## MRPL38, Large ribosomal subunit protein uL14m in Saccharomyces cerevisiae

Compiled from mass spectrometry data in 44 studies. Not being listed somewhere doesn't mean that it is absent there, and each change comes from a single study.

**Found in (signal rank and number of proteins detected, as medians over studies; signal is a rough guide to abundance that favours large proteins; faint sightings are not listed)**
- cultured cells: rank 2000 of 3800 (35 studies, middle half 1400 to 2400)

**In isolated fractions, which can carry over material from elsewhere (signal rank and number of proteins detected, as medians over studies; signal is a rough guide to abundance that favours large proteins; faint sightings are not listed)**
- cultured cells, mitochondria: rank 340 of 2800 (3 studies, 230 to 380)
- cultured cells, 3,000 g pellet: rank 940 of 3900 (1 study)
- cultured cells, nucleus: rank 870 of 3300 (1 study)
- cultured cells, 1,000 g pellet: rank 1100 of 3900 (1 study)

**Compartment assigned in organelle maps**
- mitochondrion: yeast cells

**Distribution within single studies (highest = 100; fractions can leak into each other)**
- fractions of cultured cells: 3,000 g pellet 100, 1,000 g pellet 79, 6,000 g pellet 26

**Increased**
- ethanol vs glucose as carbon source, wild type, in Saccharomyces cerevisiae cells: 4-fold (n=4)
- oleate vs glucose as carbon source, in whole cells of Saccharomyces cerevisiae strain BY4741: 1.7-fold (n=4)

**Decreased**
- nitrogen limitation (C/N 50) vs carbon limitation, in Saccharomyces cerevisiae chemostat cultures at dilution rate 0.2 per hour: 1.6-fold (n=2)
- ups1Δ vs wild type, in Saccharomyces cerevisiae cells grown in synthetic complete glucose medium: 1.9-fold (n=4)

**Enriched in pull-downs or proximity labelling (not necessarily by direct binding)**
- Hsp78-GFP pull-down vs control pull-down, in anti-GFP pull-downs from Saccharomyces cerevisiae cells grown in galactose medium: quantified only in WT Hsp78-GFP (n=4)
- Prp43-TAP pull-down vs untagged control pull-down, in TAP pull-downs from Saccharomyces cerevisiae BY4741 cells grown in YPD: quantified only in Prp43-TAP (n=4)
- FLAG-tagged Jlp2 pull-down vs HA-tagged Jlp2 control, in anti-FLAG pull-downs from Saccharomyces cerevisiae cells: 20-fold (n=4)
- Phb2-FLAG pull-down vs untagged wild-type control, LDS elution, in anti-FLAG pull-downs from lysed mitochondria of Saccharomyces cerevisiae: 6.9-fold (n=3)

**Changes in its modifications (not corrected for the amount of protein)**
- S135 phosphorylation (P35996): nitrogen starvation vs exponential growth, wild type, in Saccharomyces cerevisiae wild-type cells grown in synthetic dextrose complete medium: 460-fold higher (n=6)